# Nitrososphaera viennensis NVIE_007970 (Putative FAD/NAD(P)-binding oxidoreductase) [A0A060HP89]

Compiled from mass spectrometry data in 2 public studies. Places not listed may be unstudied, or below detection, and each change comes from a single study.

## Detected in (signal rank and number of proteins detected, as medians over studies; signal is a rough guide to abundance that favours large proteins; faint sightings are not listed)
* cultured cells | no. 35 of 1100 (2 studies, 31 to 39)

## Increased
* Nitrososphaera viennensis strain EN76 cultures; 0.1 mM vs 2 mM inorganic carbon, with catalase: 1.9x (n=9)
* Nitrososphaera viennensis strain EN76 cultures; 0 mM vs 0.25 mM inorganic carbon, with pyruvate: 1.6x (n=5)
* Nitrososphaera viennensis strain EN76 cultures; 0.1 mM vs 0.25 mM inorganic carbon, with pyruvate: 1.7x (n=5)